== Histone-like protein HU form N (PA14_12900), Pseudomonas aeruginosa [A0A0H2ZFK7] ==

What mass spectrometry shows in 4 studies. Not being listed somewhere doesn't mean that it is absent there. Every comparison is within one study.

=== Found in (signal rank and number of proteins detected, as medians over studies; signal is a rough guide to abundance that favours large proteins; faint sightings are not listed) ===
pellicle biofilm  #930 of 1800 (1 study)

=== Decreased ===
SsoPox W263I lactonase vs inactive SsoPox 5A8, in Pseudomonas aeruginosa PA14 cultures: 2.2x (n=4)
nutrient-replete growth vs 48 h nitrogen starvation, in Pseudomonas aeruginosa UCBPP-PA14 cells in MOPS minimal medium: 4.8x (n=4)
6 h vs 1 h of growth, in Pseudomonas aeruginosa PA14 liquid cultures: 2x (n=4)